Cavia porcellus FETUB (Uncharacterized protein) [H0VIN5]

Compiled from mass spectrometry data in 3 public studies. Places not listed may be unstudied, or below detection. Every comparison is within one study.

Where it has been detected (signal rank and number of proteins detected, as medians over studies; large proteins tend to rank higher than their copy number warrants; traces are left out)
- choroid [no. 890 of 6700 (1 study)]
- cochlea [no. 400 of 1300 (1 study)]
- sclera [no. 1000 of 6100 (1 study)]

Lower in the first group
- aortic constriction plus isoproterenol heart failure vs sham control [left ventricle free wall of guinea pig hearts]: 1.4x (n=4)